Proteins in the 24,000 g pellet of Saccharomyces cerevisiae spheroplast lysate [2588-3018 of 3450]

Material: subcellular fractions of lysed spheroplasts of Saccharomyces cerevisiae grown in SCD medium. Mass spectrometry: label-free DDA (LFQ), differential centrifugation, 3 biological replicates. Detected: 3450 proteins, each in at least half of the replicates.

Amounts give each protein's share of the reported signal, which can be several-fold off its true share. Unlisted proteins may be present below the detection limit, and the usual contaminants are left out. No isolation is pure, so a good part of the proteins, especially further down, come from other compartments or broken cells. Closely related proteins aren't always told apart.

rank,gene,protein,abundance (ppm),seen in
2588,EGH1,Ergosteryl-beta-glucosidase,15,3/3
2589,CDC7,Cell division control protein 7,15,3/3
2590,TRM5,tRNA (guanine(37)-N(1))-methyltransferase,15,3/3
2591,LGE1,Transcriptional regulatory protein LGE1,15,3/3
2592,IQG1,Ras GTPase-activating-like protein IQG1,15,3/3
2593,RAX1,Bud site selection protein RAX1,15,3/3
2594,YER134C,Putative magnesium-dependent phosphatase YER134C,15,3/3
2595,PSH1,RING finger protein PSH1,15,3/3
2596,CGI121,EKC/KEOPS complex subunit CGI121,15,3/3
2597,FCY21,Purine-cytosine permease FCY21,15,3/3
2598,BRN1,Condensin complex subunit 2,15,3/3
2599,EFR3,Protein EFR3,15,3/3
2600,TUS1,Rho1 guanine nucleotide exchange factor TUS1,15,3/3
2601,TSR3,18S rRNA aminocarboxypropyltransferase,15,3/3
2602,MPH1,ATP-dependent DNA helicase MPH1,15,2/3
2603,SIL1,Nucleotide exchange factor SIL1,15,3/3
2604,FMP25,"Protein FMP25, mitochondrial",15,2/3
2605,BUR6,Negative cofactor 2 complex subunit alpha,15,3/3
2606,OCA5,Oxidant-induced cell-cycle arrest protein 5,15,3/3
2607,SOL1,6-phosphogluconolactonase-like protein 1,15,3/3
2608,EMI2,Putative glucokinase-2,15,3/3
2609,SIR4,Regulatory protein SIR4,15,3/3
2610,PEX12,Peroxisome assembly protein 12,15,3/3
2611,HAT2,Histone acetyltransferase type B subunit 2,15,3/3
2612,SKP2,F-box protein SKP2,15,3/3
2613,GLN3,Nitrogen regulatory protein GLN3,15,3/3
2614,MNR2,Manganese resistance protein MNR2,15,3/3
2615,PAN5,2-dehydropantoate 2-reductase,15,3/3
2616,LDB19,Protein LDB19,15,3/3
2617,SYF2,Pre-mRNA-splicing factor SYF2,15,3/3
2618,RCR1,Protein RCR1,15,3/3
2619,AFI1,ARF3-interacting protein 1,15,3/3
2620,TGL3,Triacylglycerol lipase 3,15,3/3
2621,RQC1,Ribosome quality control complex subunit 1,15,3/3
2622,STE50,Protein STE50,15,3/3
2623,ARP6,Actin-like protein ARP6,15,3/3
2624,BRO1,Vacuolar-sorting protein BRO1,15,3/3
2625,BTN2,Protein BTN2,15,2/3
2626,KRE28,Outer kinetochore KNL1 complex subunit KRE28,15,3/3
2627,TAH1,TPR repeat-containing protein associated with Hsp90,15,2/3
2628,LNP1,Endoplasmic reticulum junction formation protein lunapark,15,3/3
2629,UGA3,Transcriptional activator protein UGA3,15,3/3
2630,CSM1,Monopolin complex subunit CSM1,15,3/3
2631,EMA19,Efficient mitochondria targeting-associated protein 19,15,3/3
2632,MSW1,"Tryptophan--tRNA ligase, mitochondrial",15,2/3
2633,YDL073W,UPF0592 protein YDL073W,15,3/3
2634,SYS1,Protein SYS1,15,3/3
2635,GAA1,GPI transamidase component GAA1,15,3/3
2636,IRC5,Uncharacterized ATP-dependent helicase IRC5,15,3/3
2637,ENV7,Serine/threonine-protein kinase ENV7,15,3/3
2638,MBP1,Transcription factor MBP1,15,3/3
2639,NTO1,NuA3 HAT complex component NTO1,15,3/3
2640,STE14,Protein-S-isoprenylcysteine O-methyltransferase,15,3/3
2641,CBP1,Cytochrome B pre-mRNA-processing protein 1,15,2/3
2642,GRR1,SCF E3 ubiquitin ligase complex F-box protein GRR1,14,3/3
2643,OSH6,Oxysterol-binding protein homolog 6,14,3/3
2644,AGP2,General amino acid permease AGP2,14,3/3
2645,YJL049W,Uncharacterized protein YJL049W,14,3/3
2646,FSH2,Family of serine hydrolases 2,14,3/3
2647,GAL83,SNF1 protein kinase subunit beta-3,14,3/3
2648,CCL1,Cyclin CCL1,14,3/3
2649,HAA1,Transcriptional activator HAA1,14,3/3
2650,VPH2,Vacuolar ATPase assembly integral membrane protein VPH2,14,3/3
2651,VSB1,Vacuolar basic amino acid transporter VSB1,14,3/3
2652,GSC2,"1,3-beta-glucan synthase component GSC2",14,3/3
2653,YOL036W,Uncharacterized protein YOL036W,14,3/3
2654,YRF1-8/YRF1-5/YRF1-1,Y' element ATP-dependent helicase protein 1 copy 8,14,3/3
2655,HSP42,Heat shock protein 42,14,3/3
2656,MMP1,S-methylmethionine permease 1,14,3/3
2657,HEM12,Uroporphyrinogen decarboxylase,14,3/3
2658,BEM3,GTPase-activating protein BEM3,14,3/3
2659,SPE4,Spermine synthase SPE4,14,3/3
2660,AXL1,Putative protease AXL1,14,3/3
2661,CUS1,Cold sensitive U2 snRNA suppressor 1,14,3/3
2662,YDR090C,Uncharacterized membrane protein YDR090C,14,3/3
2663,AVT5,Vacuolar amino acid transporter 5,14,2/3
2664,SRS2,ATP-dependent DNA helicase SRS2,14,3/3
2665,TRM44,tRNA (uracil-O(2)-)-methyltransferase,14,3/3
2666,POP7,Ribonucleases P/MRP protein subunit POP7,14,2/3
2667,CWC15,Pre-mRNA-splicing factor CWC15,14,3/3
2668,IES5,Ino eighty subunit 5,14,2/3
2669,FRK1,Fatty acyl-CoA synthetase and RNA processing-associated kinase 1,14,3/3
2670,YBR259W,Uncharacterized protein YBR259W,14,2/3
2671,CGR1,rRNA-processing protein CGR1,14,3/3
2672,PEX22,Peroxisome assembly protein 22,14,3/3
2673,YBL081W,Uncharacterized protein YBL081W,14,3/3
2674,CMP2,Serine/threonine-protein phosphatase 2B catalytic subunit A2,14,3/3
2675,SQS1,Protein SQS1,14,3/3
2676,PAC1,Nuclear distribution protein PAC1,14,3/3
2677,TMA10,Translation machinery-associated protein 10,14,2/3
2678,YNG2,Chromatin modification-related protein YNG2,14,3/3
2679,SGF11,SAGA complex subunit SGF11,14,3/3
2680,MET8,Siroheme biosynthesis protein MET8,14,3/3
2681,NPC2,Phosphatidylglycerol/phosphatidylinositol transfer protein,14,3/3
2682,BNA4,Kynurenine 3-monooxygenase,14,3/3
2683,RRN9,RNA polymerase I-specific transcription initiation factor RRN9,14,3/3
2684,MLH1,DNA mismatch repair protein MLH1,14,3/3
2685,URK1,Uridine kinase,14,3/3
2686,SYF1,Pre-mRNA-splicing factor SYF1,14,3/3
2687,RBA50,RNA polymerase II-associated protein RBA50,14,3/3
2688,ASK1,DASH complex subunit ASK1,14,3/3
2689,SUS1,SAGA complex subunit SUS1,14,3/3
2690,YBR238C,"RNA-binding protein RMD9-like, mitochondrial",14,3/3
2691,YBL029C-A,UPF0768 protein YBL029C-A,14,3/3
2692,WHI4,Protein WHI4,14,3/3
2693,UGA1,4-aminobutyrate aminotransferase,14,3/3
2694,SYC1,Protein SYC1,14,3/3
2695,LAP2,Leucine aminopeptidase 2,14,3/3
2696,NNT1,Protein N-terminal and lysine N-methyltransferase EFM7,14,3/3
2697,VPS20,Vacuolar protein sorting-associated protein 20,14,3/3
2698,SNX41,Sorting nexin-41,14,3/3
2699,MAK31,"N-alpha-acetyltransferase 38, NatC auxiliary subunit",14,3/3
2700,AIR2,Protein AIR2,14,3/3
2701,MRS6,Rab proteins geranylgeranyltransferase component A,14,3/3
2702,ADR1,Regulatory protein ADR1,14,3/3
2703,AIM9,"Altered inheritance of mitochondria protein 9, mitochondrial",14,3/3
2704,HOF1,Cytokinesis protein 2,14,3/3
2705,SCT1,Glycerol-3-phosphate O-acyltransferase 1,14,3/3
2706,SSK1,Osmolarity two-component system protein SSK1,14,3/3
2707,YGR122W,Uncharacterized protein YGR122W,14,3/3
2708,CAB4,Phosphopantetheine adenylyltransferase,14,3/3
2709,SKY1,Serine/threonine-protein kinase SKY1,14,3/3
2710,NAM2,"Leucine--tRNA ligase, mitochondrial",14,3/3
2711,RRM3,ATP-dependent DNA helicase RRM3,14,3/3
2712,CDC31,Cell division control protein 31,14,3/3
2713,RRN10,RNA polymerase I-specific transcription initiation factor RRN10,14,3/3
2714,LAG2,Cullin-associated NEDD8-dissociated protein 1 homolog,13,3/3
2715,RIB1,GTP cyclohydrolase-2,13,3/3
2716,PIN3,[PSI+] inducibility protein 3,13,3/3
2717,ELG1,Telomere length regulation protein ELG1,13,3/3
2718,EAF6,Chromatin modification-related protein EAF6,13,3/3
2719,DSE4,"Glucan endo-1,3-beta-D-glucosidase 1",13,3/3
2720,PLB3,Lysophospholipase 3,13,3/3
2721,VHS2,Protein VHS2,13,3/3
2722,YGL117W,Uncharacterized protein YGL117W,13,2/3
2723,PAN2,PAN2-PAN3 deadenylation complex catalytic subunit PAN2,13,3/3
2724,PUF2,mRNA-binding protein PUF2,13,3/3
2725,ATG2,Autophagy-related protein 2,13,3/3
2726,NRK1,Nicotinamide riboside kinase,13,3/3
2727,PCC1,EKC/KEOPS complex subunit PCC1,13,3/3
2728,RME1,Zinc finger protein RME1,13,3/3
2729,YPS7,Aspartic proteinase yapsin-7,13,2/3
2730,RNH201,Ribonuclease H2 subunit A,13,3/3
2731,RIM20,pH-response regulator protein palA/RIM20,13,3/3
2732,NUP57,Nucleoporin NUP57,13,3/3
2733,TDA11,Topoisomerase I damage affected protein 11,13,3/3
2734,HMS2,Probable transcription factor HMS2,13,3/3
2735,PKR1,V-type ATPase assembly factor PKR1,13,3/3
2736,YHR122W,MIP18 family protein YHR122W,13,3/3
2737,CSI2,Chitin synthase 3 complex protein CSI2,13,3/3
2738,RAD16,DNA repair protein RAD16,13,3/3
2739,TAD1,tRNA-specific adenosine deaminase 1,13,3/3
2740,YNL234W,Uncharacterized globin-like protein YNL234W,13,3/3
2741,PSR2,Probable phosphatase PSR2,13,3/3
2742,HUB1,Ubiquitin-like modifier HUB1,13,3/3
2743,MDE1,Methylthioribulose-1-phosphate dehydratase,13,3/3
2744,APC1,Anaphase-promoting complex subunit 1,13,3/3
2745,TFG2,Transcription initiation factor IIF subunit beta,13,3/3
2746,GNA1,Glucosamine 6-phosphate N-acetyltransferase,13,3/3
2747,OCA4,Protein OCA4,13,3/3
2748,ESA1,Histone acetyltransferase ESA1,13,3/3
2749,COS6,Protein COS6,13,3/3
2750,PIN4,RNA-binding protein PIN4,13,3/3
2751,DDR48,Stress protein DDR48,13,3/3
2752,ECM38,Glutathione hydrolase proenzyme,13,3/3
2753,RLM1,Transcription factor RLM1,13,3/3
2754,SNT309,Pre-mRNA-splicing factor SNT309,13,3/3
2755,GPN3,GPN-loop GTPase 3,13,3/3
2756,HAP1,Heme-responsive zinc finger transcription factor HAP1,13,3/3
2757,MET30,F-box protein MET30,13,3/3
2758,HOS4,Protein HOS4,13,3/3
2759,SNF11,Transcription regulatory protein SNF11,13,3/3
2760,CIR1,Probable electron transfer flavoprotein subunit beta,13,2/3
2761,MGL2,Monoacylglycerol lipase,13,3/3
2762,LRS4,Monopolin complex subunit LRS4,13,3/3
2763,YTH1,mRNA 3'-end-processing protein YTH1,13,3/3
2764,HMG2,3-hydroxy-3-methylglutaryl-coenzyme A reductase 2,13,3/3
2765,PEX8,Peroxisomal biogenesis factor 8,12,3/3
2766,PUS4,tRNA pseudouridine synthase 4,12,3/3
2767,TRM732,tRNA (32-2'-O)-methyltransferase regulator TRM732,12,3/3
2768,CDC16,Anaphase-promoting complex subunit CDC16,12,3/3
2769,JJJ1,J protein JJJ1,12,3/3
2770,SRL2,Protein SRL2,12,3/3
2771,PTP3,Tyrosine-protein phosphatase 3,12,3/3
2772,DSL1,Protein transport protein DSL1,12,3/3
2773,KOG1,Target of rapamycin complex 1 subunit KOG1,12,3/3
2774,SCS3,Acyl-coenzyme A diphosphatase SCS3,12,3/3
2775,NMD5,Nonsense-mediated mRNA decay protein 5,12,3/3
2776,MPP6,M-phase phosphoprotein 6 homolog,12,3/3
2777,TFC8,Transcription factor tau 60 kDa subunit,12,2/3
2778,GID8,GID complex subunit 8,12,3/3
2779,MLC2,Myosin light chain 2,12,2/3
2780,RCR2,Protein RCR2,12,3/3
2781,RSM28,Small ribosomal subunit protein mS46,12,2/3
2782,GLE1,mRNA export factor GLE1,12,3/3
2783,PIH1,Protein interacting with Hsp90 1,12,3/3
2784,UFO1,Ubiquitin ligase complex F-box protein UFO1,12,3/3
2785,TUM1,Thiosulfate sulfurtransferase TUM1,12,3/3
2786,YKL069W,Free methionine-R-sulfoxide reductase,12,3/3
2787,NUP116,Nucleoporin NUP116/NSP116,12,3/3
2788,MCM16,Inner kinetochore subunit MCM16,12,3/3
2789,SLU7,Pre-mRNA-splicing factor SLU7,12,3/3
2790,YNL115C,Uncharacterized vacuolar membrane protein YNL115C,12,3/3
2791,DLS1,Protein DLS1,12,3/3
2792,PEX17,Peroxisomal membrane protein PEX17,12,3/3
2793,SRF1,Regulator of phospholipase D SRF1,12,2/3
2794,PPN2,Zinc-dependent endopolyphosphatase,12,3/3
2795,PEX4,Ubiquitin-conjugating enzyme E2-21 kDa,12,3/3
2796,AVO1,Target of rapamycin complex 2 subunit AVO1,12,3/3
2797,KIC1,Serine/threonine-protein kinase KIC1,12,3/3
2798,LUC7,Protein LUC7,12,3/3
2799,HIF1,HAT1-interacting factor 1,12,3/3
2800,CDC23,Anaphase-promoting complex subunit CDC23,12,3/3
2801,CTR1,Copper transport protein CTR1,12,3/3
2802,SKN1,Beta-glucan synthesis-associated protein SKN1,12,3/3
2803,SAS4,Something about silencing protein 4,12,3/3
2804,YGR117C,Uncharacterized protein YGR117C,12,3/3
2805,JEM1,DnaJ-like chaperone JEM1,12,3/3
2806,FAB1,1-phosphatidylinositol 3-phosphate 5-kinase FAB1,12,3/3
2807,YMR178W,Uncharacterized protein YMR178W,12,3/3
2808,REX3,RNA exonuclease 3,12,3/3
2809,GLO2,"Hydroxyacylglutathione hydrolase, cytoplasmic isozyme",12,3/3
2810,ATC1,Protein ATC1/LIC4,12,3/3
2811,GTR2,GTP-binding protein GTR2,12,3/3
2812,NTE1,Lysophospholipase NTE1,12,3/3
2813,SLM4,Protein SLM4,12,3/3
2814,ABZ1,Aminodeoxychorismate synthase,12,3/3
2815,PLB1,Lysophospholipase 1,12,3/3
2816,ESC8,Protein ESC8,12,3/3
2817,PEX31,Peroxisomal membrane protein PEX31,12,2/3
2818,BIT61,Target of rapamycin complex 2 subunit BIT61,12,3/3
2819,CSH1,Mannosyl phosphorylinositol ceramide synthase CSH1,12,3/3
2820,HIT1,Protein HIT1,12,3/3
2821,MCM10,Minichromosome maintenance protein 10,12,3/3
2822,NTG1,Endonuclease III homolog 1,12,3/3
2823,CWC24,Pre-mRNA-splicing factor CWC24,11,3/3
2824,SAP1,Protein SAP1,11,3/3
2825,SNU23,23 kDa U4/U6.U5 small nuclear ribonucleoprotein component,11,3/3
2826,SHE4,SWI5-dependent HO expression protein 4,11,3/3
2827,YPL150W,Putative serine/threonine-protein kinase YPL150W,11,3/3
2828,RAV1,Regulator of V-ATPase in vacuolar membrane protein 1,11,3/3
2829,HYM1,Protein HYM1,11,3/3
2830,RNY1,Ribonuclease T2-like,11,3/3
2831,TAE1,Alpha N-terminal protein methyltransferase 1,11,3/3
2832,SAS5,Something about silencing protein 5,11,3/3
2833,AVT4,Vacuolar amino acid transporter 4,11,3/3
2834,NAF1,H/ACA ribonucleoprotein complex non-core subunit NAF1,11,3/3
2835,YML079W,Uncharacterized protein YML079W,11,3/3
2836,EAF7,Chromatin modification-related protein EAF7,11,3/3
2837,KIP2,Kinesin-like protein KIP2,11,3/3
2838,YAE1,Protein YAE1,11,3/3
2839,GMC1,Putative multicopper oxidase GMC1,11,3/3
2840,BOP3,Protein BOP3,11,3/3
2841,LOS1,Exportin-T,11,3/3
2842,CTR86,Ataxin-10 homolog,11,3/3
2843,DSS4,Protein DSS4,11,3/3
2844,PEX10,Peroxisome biogenesis factor 10,11,3/3
2845,REG1,Resistance to glucose repression protein 1,11,3/3
2846,YIR035C,Uncharacterized oxidoreductase YIR035C,11,3/3
2847,ALG1,Chitobiosyldiphosphodolichol beta-mannosyltransferase,11,3/3
2848,PSK1,Serine/threonine-protein kinase PSK1,11,2/3
2849,GYP5,GTPase-activating protein GYP5,11,3/3
2850,PFK26,6-phosphofructo-2-kinase 1,11,3/3
2851,NTC20,Pre-mRNA-splicing factor NTC20,11,3/3
2852,NPY1,NAD-capped RNA hydrolase NPY1,11,3/3
2853,TGL4,Triacylglycerol lipase 4,11,3/3
2854,UFD4,Ubiquitin fusion degradation protein 4,11,3/3
2855,YMR209C,Uncharacterized protein YMR209C,11,3/3
2856,ECM29,Proteasome component ECM29,11,3/3
2857,YBR197C,Uncharacterized protein YBR197C,11,3/3
2858,BCD1,Box C/D snoRNA protein 1,11,3/3
2859,VTC5,Vacuole transporter chaperone complex subunit 5,11,3/3
2860,SUN4,Probable secreted beta-glucosidase SUN4,11,3/3
2861,IRS4,Increased rDNA silencing protein 4,11,3/3
2862,NDC1,Nucleoporin NDC1,11,3/3
2863,YML018C,Uncharacterized vacuolar membrane protein YML018C,11,3/3
2864,APC11,Anaphase-promoting complex subunit 11,11,2/3
2865,OCA1,Putative tyrosine-protein phosphatase OCA1,11,3/3
2866,ISY1,Pre-mRNA-splicing factor ISY1,11,3/3
2867,FAR8,Factor arrest protein 8,11,3/3
2868,SOK1,Protein SOK1,11,3/3
2869,STE7,Serine/threonine-protein kinase STE7,11,3/3
2870,KRE29,DNA repair protein KRE29,11,3/3
2871,DIG2,Down-regulator of invasive growth 2,11,3/3
2872,FRQ1,Calcium-binding protein NCS-1,11,3/3
2873,TRM10,tRNA (guanine(9)-N1)-methyltransferase,11,3/3
2874,BDP1,Transcription factor TFIIIB component B'',11,3/3
2875,WAR1,Weak acid resistance protein 1,11,3/3
2876,TRF5,Poly(A) RNA polymerase protein 1,11,3/3
2877,UBP7,Ubiquitin carboxyl-terminal hydrolase 7,11,3/3
2878,UBC7,Ubiquitin-conjugating enzyme E2 7,11,2/3
2879,MIG1,Regulatory protein MIG1,11,3/3
2880,SPC34,DASH complex subunit SPC34,11,3/3
2881,SWI6,Regulatory protein SWI6,11,3/3
2882,DCC1,Sister chromatid cohesion protein DCC1,11,3/3
2883,LEU3,Regulatory protein LEU3,11,3/3
2884,YHR045W,Putative uncharacterized protein YHR045W,11,3/3
2885,YHC3,Protein BTN1,11,3/3
2886,PET112,"Glutamyl-tRNA(Gln) amidotransferase subunit B, mitochondrial",11,3/3
2887,PRM5,Pheromone-regulated membrane protein 5,10,3/3
2888,DAD3,DASH complex subunit DAD3,10,3/3
2889,PSF2,DNA replication complex GINS protein PSF2,10,3/3
2890,HAP5,Transcriptional activator HAP5,10,3/3
2891,CPR4,Peptidyl-prolyl cis-trans isomerase CPR4,10,3/3
2892,LSM8,LSM2-LSM8 complex subunit LSM8,10,3/3
2893,PKH3,Serine/threonine-protein kinase PKH3,10,3/3
2894,PMT6,Dolichyl-phosphate-mannose--protein mannosyltransferase 6,10,3/3
2895,YKL091C,CRAL-TRIO domain-containing protein YKL091C,10,3/3
2896,RGI1,Respiratory growth induced protein 1,10,3/3
2897,UAF30,Upstream activation factor subunit UAF30,10,3/3
2898,MGS1,DNA-dependent ATPase MGS1,10,3/3
2899,SOG2,Leucine-rich repeat-containing protein SOG2,10,3/3
2900,YJU2,Splicing factor YJU2,10,3/3
2901,TMA17,Translation machinery-associated protein 17,10,3/3
2902,ICE2,Protein ICE2,10,3/3
2903,UBA4,Adenylyltransferase and sulfurtransferase UBA4,10,3/3
2904,CUL3,Cullin-3,10,3/3
2905,XPT1,Xanthine phosphoribosyltransferase 1,10,3/3
2906,DAD1,DASH complex subunit DAD1,10,3/3
2907,NUP84,Nucleoporin NUP84,10,3/3
2908,RGA2,Rho-type GTPase-activating protein 2,10,3/3
2909,RUP1,UBA domain-containing protein RUP1,10,3/3
2910,DUO1,DASH complex subunit DUO1,10,3/3
2911,ATX1,Copper chaperone ATX1,10,2/3
2912,SMF1,Manganese transporter SMF1,10,3/3
2913,PNG1,Peptide-N(4)-(N-acetyl-beta-glucosaminyl)asparagine amidase,10,2/3
2914,PMT5,Dolichyl-phosphate-mannose--protein mannosyltransferase 5,10,3/3
2915,ETR1,"Enoyl-[acyl-carrier-protein] reductase, mitochondrial",10,3/3
2916,RAX2,Bud site selection protein RAX2,10,3/3
2917,IZH1,ADIPOR-like receptor IZH1,10,2/3
2918,SFL1,Flocculation suppression protein,10,3/3
2919,TDP1,Tyrosyl-DNA phosphodiesterase 1,9.9,3/3
2920,SAD1,Pre-mRNA-splicing factor SAD1,9.9,3/3
2921,PEX5,Peroxisomal targeting signal receptor,9.9,3/3
2922,RNH1,Ribonuclease H,9.9,3/3
2923,GYP1,GTPase-activating protein GYP1,9.9,3/3
2924,PSK2,Serine/threonine-protein kinase PSK2,9.9,3/3
2925,YCH1,CDC25-like phosphatase YCH1,9.8,2/3
2926,YLR118C,Acyl-protein thioesterase 1,9.8,3/3
2927,OAF1,Oleate-activated transcription factor 1,9.7,3/3
2928,DIE2,"Dol-P-Glc:Glc(2)Man(9)GlcNAc(2)-PP-Dol alpha-1,2-glucosyltransferase",9.7,3/3
2929,NUM1,Nuclear migration protein NUM1,9.7,3/3
2930,NUP133,Nucleoporin NUP133,9.7,3/3
2931,MSN1,Protein MSN1,9.7,3/3
2932,RKM4,Ribosomal lysine N-methyltransferase 4,9.7,3/3
2933,YDR248C,Probable gluconokinase,9.7,3/3
2934,RNH203,Ribonuclease H2 subunit C,9.7,3/3
2935,FOX2,Peroxisomal hydratase-dehydrogenase-epimerase,9.7,3/3
2936,MEP1/MEP3,Ammonium transporter MEP1,9.6,2/3
2937,LSB5,LAS seventeen-binding protein 5,9.6,3/3
2938,CPD1,"2',3'-cyclic-nucleotide 3'-phosphodiesterase",9.6,3/3
2939,AVT2,Vacuolar amino acid transporter 2,9.6,2/3
2940,CHZ1,Histone H2A.Z-specific chaperone CHZ1,9.6,3/3
2941,CTF8,Chromosome transmission fidelity protein 8,9.6,2/3
2942,GRE2,NADPH-dependent methylglyoxal reductase GRE2,9.6,3/3
2943,MSL1,U2 small nuclear ribonucleoprotein B'',9.6,3/3
2944,CTF13,Centromere DNA-binding protein complex CBF3 subunit C,9.6,3/3
2945,GPI8,GPI-anchor transamidase,9.6,3/3
2946,PXP1,2-hydroxyacyl-CoA lyase,9.6,3/3
2947,SGM1,Protein SGM1,9.6,3/3
2948,RCN2,Regulator of calcineurin 2,9.6,3/3
2949,MTR10,mRNA transport regulator MTR10,9.5,3/3
2950,RRD1,Serine/threonine-protein phosphatase 2A activator 1,9.5,3/3
2951,KIN28,Serine/threonine-protein kinase KIN28,9.5,3/3
2952,TFB6,General transcription and DNA repair factor IIH subunit TFB6,9.5,3/3
2953,MRPL35,Large ribosomal subunit protein mL38,9.5,2/3
2954,TDA9,Probable transcription factor TDA9,9.5,3/3
2955,MSE1,"Glutamate--tRNA ligase, mitochondrial",9.5,2/3
2956,VBA1,Vacuolar basic amino acid transporter 1,9.5,3/3
2957,YLR126C,Putative glutamine amidotransferase YLR126C,9.5,3/3
2958,FBP26,"Fructose-2,6-bisphosphatase",9.4,3/3
2959,PRP5,Pre-mRNA-processing ATP-dependent RNA helicase PRP5,9.4,2/3
2960,CIA1,Cytosolic iron-sulfur protein assembly protein 1,9.4,3/3
2961,VAM3,Syntaxin VAM3,9.4,3/3
2962,EFM2,Protein-lysine N-methyltransferase EFM2,9.4,3/3
2963,YGL140C,Uncharacterized membrane protein YGL140C,9.4,3/3
2964,ADD66,Proteasome assembly chaperone 2,9.3,3/3
2965,YUH1,Ubiquitin carboxyl-terminal hydrolase YUH1,9.3,3/3
2966,YPP1,Cargo-transport protein YPP1,9.3,3/3
2967,VIR1,Protein virilizer,9.3,3/3
2968,APC2,Anaphase-promoting complex subunit 2,9.3,3/3
2969,KAP122,Importin beta-like protein KAP122,9.3,3/3
2970,TSC11,Target of rapamycin complex 2 subunit TSC11,9.2,3/3
2971,FRE6,Ferric reductase transmembrane component 6,9.2,3/3
2972,SFK1,Protein SFK1,9.2,2/3
2973,SPE1,Ornithine decarboxylase,9.2,3/3
2974,MOG1,Nuclear import protein MOG1,9.2,2/3
2975,VID30,GID complex subunit 1,9.1,3/3
2976,STB1,Protein STB1,9.1,3/3
2977,DPH6,Diphthine--ammonia ligase,9.1,3/3
2978,FAR3,Factor arrest protein 3,9.1,2/3
2979,YGR017W,Uncharacterized protein YGR017W,9.1,3/3
2980,GPI10,GPI mannosyltransferase 3,9,2/3
2981,SWC5,SWR1-complex protein 5,9,3/3
2982,EUC1,Transcription factor-like protein EUC1,9,2/3
2983,PTK1,Serine/threonine-protein kinase PTK1/STK1,9,3/3
2984,ILM1,Protein ILM1,9,2/3
2985,ESL1,EST/SMG-like protein 1,9,3/3
2986,EDC1,Enhancer of mRNA-decapping protein 1,9,2/3
2987,PRP4,U4/U6 small nuclear ribonucleoprotein PRP4,9,3/3
2988,OCA6,Putative tyrosine-protein phosphatase OCA6,9,2/3
2989,ESL2,EST/SMG-like protein 2,9,3/3
2990,SFP1,Transcription factor SFP1,8.9,3/3
2991,NUP85,Nucleoporin NUP85,8.9,3/3
2992,FUR4,Uracil permease,8.9,3/3
2993,MYO1,Myosin-1,8.9,3/3
2994,STE5,Protein STE5,8.9,3/3
2995,LCL2,Long chronological lifespan protein 2,8.9,2/3
2996,NUP145,Nucleoporin NUP145,8.8,3/3
2997,SLP1,Uncharacterized protein SLP1,8.8,2/3
2998,VNX1,Low affinity vacuolar monovalent cation/H(+) antiporter,8.8,3/3
2999,DOT1,"Histone-lysine N-methyltransferase, H3 lysine-79 specific",8.8,3/3
3000,SEN34,tRNA-splicing endonuclease subunit SEN34,8.8,3/3
3001,SWI5,Transcriptional factor SWI5,8.8,3/3
3002,YGL039W,Putative uncharacterized oxidoreductase YGL039W,8.8,3/3
3003,RIB2,Bifunctional protein RIB2,8.8,3/3
3004,PPM1,Leucine carboxyl methyltransferase 1,8.8,3/3
3005,UBP14,Ubiquitin carboxyl-terminal hydrolase 14,8.8,3/3
3006,CDC34,Ubiquitin-conjugating enzyme E2-34 kDa,8.7,3/3
3007,KAP120,Importin beta-like protein KAP120,8.7,3/3
3008,RSM24,Small ribosomal subunit protein mS35,8.7,3/3
3009,YPR022C,Zinc finger protein YPR022C,8.7,2/3
3010,MSC1,Meiotic sister chromatid recombination protein 1,8.7,2/3
3011,SEG1,Eisosome protein SEG1,8.7,3/3
3012,PEX19,Peroxisomal membrane protein import receptor PEX19,8.7,3/3
3013,PEX30,Peroxisomal membrane protein PEX30,8.7,3/3
3014,GCG1,Glutathione-specific gamma-glutamylcyclotransferase,8.6,3/3
3015,SYT1,Arf guanine nucleotide exchange factor SYT1,8.6,3/3
3016,MSH3,DNA mismatch repair protein MSH3,8.6,3/3
3017,USA1,U1 SNP1-associating protein 1,8.6,3/3
3018,YPL068C,Uncharacterized protein YPL068C,8.5,3/3